# ATP binding cassette subfamily B member 7 (ABCB7), Sus scrofa

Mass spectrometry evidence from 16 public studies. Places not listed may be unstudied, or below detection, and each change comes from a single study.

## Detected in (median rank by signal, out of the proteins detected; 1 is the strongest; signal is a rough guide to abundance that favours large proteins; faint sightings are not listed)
  anterior pituitary cells — #440 of 6400 (1 study)
  granulosa cells — #390 of 3100 (1 study)
  kidney — #880 of 3300 (1 study)
  oocytes — #720 of 1700 (1 study)
  stomach fundus — #1100 of 2400 (1 study)
  proximal colon — #1400 of 3500 (1 study)
  right ventricle — #1700 of 5000 (1 study)
  left ventricle — #1800 of 5000 (1 study)
  pancreatic ductal organoids — #2400 of 8300 (1 study)
  IPEC-J2 cells — #1300 of 2000 (1 study)
  left atrium — #2000 of 5200 (1 study)
  right atrium — #2100 of 5200 (1 study)
  duodenum — #1800 of 3500 (1 study)
  lung — #2700 of 6100 (1 study)
  liver — #2600 of 5600 (1 study)
  heart left ventricle — #2100 of 3500 (1 study)
  jejunum — #2400 of 3500 (1 study)
  lung — #2800 of 4600 (1 study)
  pancreas — #3500 of 6000 (1 study)
  caudate nucleus — #3300 of 5100 (1 study)
  endometrium — #3500 of 5100 (1 study)
  pituitary gland — #4100 of 6400 (1 study)